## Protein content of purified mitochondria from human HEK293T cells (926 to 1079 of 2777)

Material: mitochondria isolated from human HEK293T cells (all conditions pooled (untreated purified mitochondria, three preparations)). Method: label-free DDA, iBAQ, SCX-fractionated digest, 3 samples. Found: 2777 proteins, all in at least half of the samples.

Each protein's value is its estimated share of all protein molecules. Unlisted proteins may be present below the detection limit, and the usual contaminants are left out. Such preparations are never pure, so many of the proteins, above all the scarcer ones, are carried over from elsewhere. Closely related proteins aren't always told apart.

  TIMM21 Mitochondrial import inner membrane translocase subunit Tim21 [Q9BVV7]	0.012%, usual location: mitochondrion
  ACTR2 Actin-related protein 2 [P61160]	0.012%, usual location: cytoplasm and cytoskeleton
  ENAH Protein enabled homolog [Q8N8S7]	0.012%, usual location: cytoplasm and cytoskeleton
  SEC61G Protein transport protein Sec61 subunit gamma [P60059]	0.012%, usual location: endoplasmic reticulum
  NCL Nucleolin [P19338]	0.012%, usual location: nucleus and nucleolus
  HNRNPA2B1 Heterogeneous nuclear ribonucleoproteins A2/B1 [P22626]	0.012%, usual location: nucleus and nucleoplasm
  TMX1 Thioredoxin-related transmembrane protein 1 [Q9H3N1]	0.012%, usual location: endoplasmic reticulum and mitochondrion
  SCAMP3 Secretory carrier-associated membrane protein 3 [O14828]	0.012%, usual location: membrane
  APRT Adenine phosphoribosyltransferase [P07741]	0.012%, usual location: cytoplasm
  CHORDC1 Cysteine and histidine-rich domain-containing protein 1 [Q9UHD1]	0.012%
  COX15 Heme A synthase COX15 [Q7KZN9]	0.012%, usual location: mitochondrion
  METTL15 12S rRNA N(4)-cytidine methyltransferase METTL15 [A6NJ78]	0.012%, usual location: mitochondrion
  RPS5 Small ribosomal subunit protein uS7 [P46782]	0.012%, usual location: cytoplasm and nucleus
  FIS1 Mitochondrial fission 1 protein [Q9Y3D6]	0.012%, usual location: mitochondrion and peroxisome
  FAM210A Protein FAM210A [Q96ND0]	0.012%, usual location: membrane and mitochondrion
  CAP1 Adenylyl cyclase-associated protein 1 [Q01518]	0.012%, usual location: cell membrane
  ELOC Elongin-C [Q15369]	0.012%, usual location: nucleus
  FASTKD5 FAST kinase domain-containing protein 5, mitochondrial [Q7L8L6]	0.012%, usual location: mitochondrion
  FMC1/LUC7L2 Protein FMC1 homolog [Q96HJ9]	0.012%, usual location: mitochondrion
  CEBPZOS Protein CEBPZOS [A8MTT3]	0.012%, usual location: mitochondrion
  COMT Catechol O-methyltransferase [P21964]	0.012%, usual location: cytoplasm and cell membrane
  VCP Transitional endoplasmic reticulum ATPase [P55072]	0.012%, usual location: cytoplasm and cytosol
  NIT2 Omega-amidase NIT2 [Q9NQR4]	0.012%, usual location: cytoplasm
  MALSU1 Mitochondrial assembly of ribosomal large subunit protein 1 [Q96EH3]	0.012%, usual location: mitochondrion
  FDPS Farnesyl pyrophosphate synthase [P14324]	0.012%, usual location: cytoplasm
  CCDC90B Coiled-coil domain-containing protein 90B, mitochondrial [Q9GZT6]	0.012%, usual location: mitochondrion
  PCCA Propionyl-CoA carboxylase alpha chain, mitochondrial [P05165]	0.011%, usual location: mitochondrion
  ACTN1 Alpha-actinin-1 [P12814]	0.011%, usual location: cytoplasm and cytoskeleton
  FLOT2 Flotillin-2 [Q14254]	0.011%, usual location: cell membrane and membrane
  BASP1 Brain acid soluble protein 1 [P80723]	0.011%, usual location: cell membrane and cell projection
  DSG2 Desmoglein-2 [Q14126]	0.011%, usual location: cell membrane and cell junction
  EIF3I Eukaryotic translation initiation factor 3 subunit I [Q13347]	0.011%, usual location: cytoplasm
  KPNA2 Importin subunit alpha-1 [P52292]	0.011%, usual location: cytoplasm and nucleus
  FLNB Filamin-B [O75369]	0.011%, usual location: cytoplasm and cell cortex
  SDHAF4 Succinate dehydrogenase assembly factor 4, mitochondrial [Q5VUM1]	0.011%, seen in 2 of 3, usual location: mitochondrion
  STRAP Serine-threonine kinase receptor-associated protein [Q9Y3F4]	0.011%, usual location: cytoplasm and nucleus
  GK/GK3 Glycerol kinase [P32189]	0.011%, usual location: mitochondrion and nucleus
  MGST1 Microsomal glutathione S-transferase 1 [P10620]	0.011%, usual location: endoplasmic reticulum and mitochondrion
  PSMA3 Proteasome subunit alpha type-3 [P25788]	0.011%, usual location: cytoplasm and nucleus
  SRPRB Signal recognition particle receptor subunit beta [Q9Y5M8]	0.011%, usual location: endoplasmic reticulum
  RPL37A/RPL37AP8 Large ribosomal subunit protein eL43 [P61513]	0.011%, usual location: cytoplasm
  RAB14 Ras-related protein Rab-14 [P61106]	0.011%, usual location: recycling endosome and early endosome membrane
  AKR7A2 Aflatoxin B1 aldehyde reductase member 2 [O43488]	0.011%, usual location: mitochondrion and Golgi
  VAPB Vesicle-associated membrane protein-associated protein B/C [O95292]	0.011%, usual location: endoplasmic reticulum
  HSD17B12 Very-long-chain 3-oxoacyl-CoA reductase [Q53GQ0]	0.011%, usual location: endoplasmic reticulum
  VARS2 Valine--tRNA ligase, mitochondrial [Q5ST30]	0.011%, usual location: mitochondrion
  SLC30A9 Proton-coupled zinc antiporter SLC30A9, mitochondrial [Q6PML9]	0.011%, usual location: mitochondrion and nucleus
  BAX Apoptosis regulator BAX [Q07812]	0.011%, usual location: mitochondrion and cytoplasm
  NME6 Nucleoside diphosphate kinase 6 [O75414]	0.011%
  TEFM Transcription elongation factor, mitochondrial [Q96QE5]	0.011%, usual location: mitochondrion
  RAP2C Ras-related protein Rap-2c [Q9Y3L5]	0.011%, usual location: cytoplasm and recycling endosome membrane
  DDX3X/DDX3Y ATP-dependent RNA helicase DDX3X [O00571]	0.011%, usual location: cell membrane and nucleus
  TXNDC5 Thioredoxin domain-containing protein 5 [Q8NBS9]	0.011%, usual location: endoplasmic reticulum
  EMD Emerin [P50402]	0.011%, usual location: nucleus
  MICU2 Calcium uptake protein 2, mitochondrial [Q8IYU8]	0.011%, usual location: mitochondrion
  SEC61B Protein transport protein Sec61 subunit beta [P60468]	0.011%, usual location: endoplasmic reticulum
  VAT1 Synaptic vesicle membrane protein VAT-1 homolog [Q99536]	0.011%, usual location: cytoplasm and mitochondrion
  VAPA Vesicle-associated membrane protein-associated protein A [Q9P0L0]	0.011%, usual location: endoplasmic reticulum and cell membrane
  PSMA6 Proteasome subunit alpha type-6 [P60900]	0.011%, usual location: cytoplasm and nucleus
  SLC25A4 ADP/ATP translocase 1 [P12235]	0.011%, usual location: mitochondrion and membrane
  UQCC3 Ubiquinol-cytochrome-c reductase complex assembly factor 3 [Q6UW78]	0.011%, seen in 2 of 3, usual location: mitochondrion
  EIF2S3/EIF2S3B Eukaryotic translation initiation factor 2 subunit 3 [P41091]	0.01%, usual location: cytoplasm and cytosol
  CPS1 Carbamoyl-phosphate synthase [ammonia], mitochondrial [P31327]	0.01%, usual location: mitochondrion and nucleus
  EIF1AX/EIF1AY Eukaryotic translation initiation factor 1A, X-chromosomal [P47813]	0.01%, usual location: cytoplasm
  MICU1 Calcium uptake protein 1, mitochondrial [Q9BPX6]	0.01%, usual location: mitochondrion
  RAB35 Ras-related protein Rab-35 [Q15286]	0.01%, usual location: cell membrane and membrane
  SNRPD3 Small nuclear ribonucleoprotein Sm D3 [P62318]	0.01%, usual location: cytoplasm and cytosol
  CSRP2 Cysteine and glycine-rich protein 2 [Q16527]	0.01%, usual location: nucleus
  DNAJA1 DnaJ homolog subfamily A member 1 [P31689]	0.01%, usual location: membrane and cytoplasm
  WDR1 WD repeat-containing protein 1 [O75083]	0.01%, usual location: cytoplasm and cytoskeleton
  MTARC2 Mitochondrial amidoxime reducing component 2 [Q969Z3]	0.01%, usual location: mitochondrion and peroxisome
  FKBP3 Peptidyl-prolyl cis-trans isomerase FKBP3 [Q00688]	0.01%, usual location: nucleus
  SNRPF Small nuclear ribonucleoprotein F [P62306]	0.01%, usual location: cytoplasm and cytosol
  TKT Transketolase [P29401]	0.01%
  ERP29 Endoplasmic reticulum resident protein 29 [P30040]	0.01%, usual location: endoplasmic reticulum and melanosome
  PARS2 Probable proline--tRNA ligase, mitochondrial [Q7L3T8]	0.01%, usual location: mitochondrion
  UBE2N/UBE2NL Ubiquitin-conjugating enzyme E2 N [P61088]	0.01%, usual location: nucleus and cytoplasm
  HSPA6/HSPA7 Heat shock 70 kDa protein 6 [P17066]	0.01%, seen in 2 of 3
  ACLY ATP-citrate synthase [P53396]	0.01%, usual location: cytoplasm and cytosol
  CDC37 Hsp90 co-chaperone Cdc37 [Q16543]	0.01%, usual location: cytoplasm
  UBE2L3 Ubiquitin-conjugating enzyme E2 L3 [P68036]	0.01%, usual location: nucleus and cytoplasm
  ESD S-formylglutathione hydrolase [P10768]	0.01%, usual location: cytoplasm and cytoplasmic vesicle
  KCTD12 BTB/POZ domain-containing protein KCTD12 [Q96CX2]	0.0099%, usual location: presynaptic cell membrane and postsynaptic cell membrane
  SPTAN1 Spectrin alpha chain, non-erythrocytic 1 [Q13813]	0.0099%, usual location: cytoplasm and cytoskeleton
  NDUFAF5 Arginine-hydroxylase NDUFAF5, mitochondrial [Q5TEU4]	0.0099%, usual location: mitochondrion
  CDV3 Protein CDV3 homolog [Q9UKY7]	0.0098%, usual location: cytoplasm
  SURF1 Surfeit locus protein 1 [Q15526]	0.0098%, usual location: mitochondrion
  CRTAP Cartilage-associated protein [O75718]	0.0098%, seen in 2 of 3, usual location: secreted and extracellular space
  HSCB Iron-sulfur cluster co-chaperone protein HscB [Q8IWL3]	0.0098%, usual location: cytoplasm and mitochondrion
  NPEPPS Puromycin-sensitive aminopeptidase [P55786]	0.0097%, usual location: cytoplasm and cytosol
  MICOS10 MICOS complex subunit MIC10 [Q5TGZ0]	0.0097%, seen in 2 of 3, usual location: mitochondrion
  NDUFAF7 Protein arginine methyltransferase NDUFAF7, mitochondrial [Q7L592]	0.0097%, usual location: mitochondrion
  STX7 Syntaxin-7 [O15400]	0.0097%, usual location: early endosome membrane
  CDK5RAP1 Mitochondrial tRNA methylthiotransferase CDK5RAP1 [Q96SZ6]	0.0097%, usual location: mitochondrion
  DGUOK Deoxyguanosine kinase, mitochondrial [Q16854]	0.0097%, usual location: mitochondrion
  COQ8B Atypical kinase COQ8B, mitochondrial [Q96D53]	0.0097%, usual location: mitochondrion and cytoplasm
  TRMT112 Multifunctional methyltransferase subunit TRM112-like protein [Q9UI30]	0.0096%, usual location: nucleus and nucleoplasm
  SCCPDH Saccharopine dehydrogenase-like oxidoreductase [Q8NBX0]	0.0096%
  SLC7A5 Large neutral amino acids transporter small subunit 1 [Q01650]	0.0096%, usual location: apical cell membrane and cell membrane
  HSD17B4 Peroxisomal multifunctional enzyme type 2 [P51659]	0.0096%, usual location: peroxisome
  SNAP23 Synaptosomal-associated protein 23 [O00161]	0.0096%, usual location: cell membrane and synapse
  PDCD5 Programmed cell death protein 5 [O14737]	0.0096%
  ANP32B Acidic leucine-rich nuclear phosphoprotein 32 family member B [Q92688]	0.0095%, usual location: nucleus and cytoplasm
  DDOST Dolichyl-diphosphooligosaccharide--protein glycosyltransferase 48 kDa subunit [P39656]	0.0094%, usual location: endoplasmic reticulum
  DARS1 Aspartate--tRNA ligase, cytoplasmic [P14868]	0.0094%, usual location: cytoplasm and cytosol
  MFF Mitochondrial fission factor [Q9GZY8]	0.0094%, usual location: mitochondrion and peroxisome
  AARS1 Alanine--tRNA ligase, cytoplasmic [P49588]	0.0093%, usual location: cytoplasm and nucleus
  RMND1 Required for meiotic nuclear division protein 1 homolog [Q9NWS8]	0.0093%, usual location: mitochondrion
  HNRNPD Heterogeneous nuclear ribonucleoprotein D0 [Q14103]	0.0093%, usual location: nucleus and cytoplasm
  UBE2M NEDD8-conjugating enzyme Ubc12 [P61081]	0.0093%
  TPD52L2 Tumor protein D54 [O43399]	0.0092%
  ERLIN2 Erlin-2 [O94905]	0.0092%, usual location: endoplasmic reticulum
  DMAC2L ATP synthase subunit s, mitochondrial [Q99766]	0.0091%, usual location: mitochondrion
  AKAP12 A-kinase anchor protein 12 [Q02952]	0.0091%, usual location: cytoplasm and cell cortex
  QDPR Dihydropteridine reductase [P09417]	0.0091%
  VAMP7 Vesicle-associated membrane protein 7 [P51809]	0.0091%, usual location: cytoplasmic vesicle and secretory vesicle membrane
  CHDH Choline dehydrogenase, mitochondrial [Q8NE62]	0.009%, usual location: mitochondrion
  IRS4 Insulin receptor substrate 4 [O14654]	0.009%, usual location: cell membrane
  DUT Deoxyuridine 5'-triphosphate nucleotidohydrolase, mitochondrial [P33316]	0.009%, usual location: nucleus and mitochondrion
  UCHL1 Ubiquitin carboxyl-terminal hydrolase isozyme L1 [P09936]	0.009%, usual location: cytoplasm and endoplasmic reticulum
  PIN4 Peptidyl-prolyl cis-trans isomerase NIMA-interacting 4 [Q9Y237]	0.0089%, usual location: nucleus and nucleolus
  PSMB5 Proteasome subunit beta type-5 [P28074]	0.0089%, usual location: cytoplasm and nucleus
  FLAD1 FAD synthase [Q8NFF5]	0.0089%, usual location: mitochondrion and cytoplasm
  CUTA Protein CutA [O60888]	0.0089%
  CLNS1A Methylosome subunit pICln [P54105]	0.0089%, usual location: cytoplasm and cytosol
  WARS1 Tryptophan--tRNA ligase, cytoplasmic [P23381]	0.0089%, usual location: cytoplasm
  POLG2 DNA polymerase subunit gamma-2 [Q9UHN1]	0.0088%, usual location: mitochondrion
  GLMP Glycosylated lysosomal membrane protein [Q8WWB7]	0.0088%, usual location: lysosome
  ARMC10 Armadillo repeat-containing protein 10 [Q8N2F6]	0.0088%, usual location: endoplasmic reticulum and mitochondrion
  MTIF3 Translation initiation factor IF-3, mitochondrial [Q9H2K0]	0.0088%, usual location: mitochondrion
  RAB6A Ras-related protein Rab-6A [P20340]	0.0088%, usual location: Golgi and cytoplasmic vesicle
  TOMM34 Mitochondrial import receptor subunit TOM34 [Q15785]	0.0088%, usual location: cytoplasm and mitochondrion
  AHSA1 Activator of 90 kDa heat shock protein ATPase homolog 1 [O95433]	0.0088%, usual location: cytoplasm and cytosol
  RAB2A Ras-related protein Rab-2A [P61019]	0.0087%, usual location: endoplasmic reticulum and melanosome
  TFB2M Dimethyladenosine transferase 2, mitochondrial [Q9H5Q4]	0.0087%, usual location: mitochondrion
  SNRPE Small nuclear ribonucleoprotein E [P62304]	0.0087%, seen in 2 of 3, usual location: cytoplasm and cytosol
  WDR77 Methylosome protein WDR77 [Q9BQA1]	0.0087%, usual location: nucleus and cytoplasm
  SNRPD2 Small nuclear ribonucleoprotein Sm D2 [P62316]	0.0086%, seen in 2 of 3, usual location: cytoplasm and cytosol
  SMIM12 Small integral membrane protein 12 [Q96EX1]	0.0086%, usual location: membrane
  MTPN Myotrophin [P58546]	0.0086%, seen in 2 of 3, usual location: cytoplasm and nucleus
  G3BP1 Ras GTPase-activating protein-binding protein 1 [Q13283]	0.0086%, usual location: cytoplasm and cytosol
  PDCD10 Programmed cell death protein 10 [Q9BUL8]	0.0085%, usual location: cytoplasm and Golgi
  ISCA1 Iron-sulfur cluster assembly 1 homolog, mitochondrial [Q9BUE6]	0.0085%, usual location: mitochondrion
  HNRNPC Heterogeneous nuclear ribonucleoproteins C1/C2 [P07910]	0.0085%, usual location: nucleus
  S100A10 Protein S100-A10 [P60903]	0.0085%, seen in 2 of 3
  YBX3 Y-box-binding protein 3 [P16989]	0.0085%, usual location: cytoplasm and nucleus
  ATP1B1 Sodium/potassium-transporting ATPase subunit beta-1 [P05026]	0.0085%, usual location: cell membrane and apical cell membrane
  PDP1 [Pyruvate dehydrogenase [acetyl-transferring]]-phosphatase 1, mitochondrial [Q9P0J1]	0.0085%, usual location: mitochondrion
  HSPH1 Heat shock protein 105 kDa [Q92598]	0.0085%, usual location: cytoplasm
  CALD1 Caldesmon [Q05682]	0.0085%, usual location: cytoplasm and cytoskeleton
  THNSL1 Threonine synthase-like 1 [Q8IYQ7]	0.0085%
  CARS2 Probable cysteine--tRNA ligase, mitochondrial [Q9HA77]	0.0084%, usual location: mitochondrion
  EPRS1 Bifunctional glutamate/proline--tRNA ligase [P07814]	0.0084%, usual location: cytoplasm and cytosol
  AUH Methylglutaconyl-CoA hydratase, mitochondrial [Q13825]	0.0084%, usual location: mitochondrion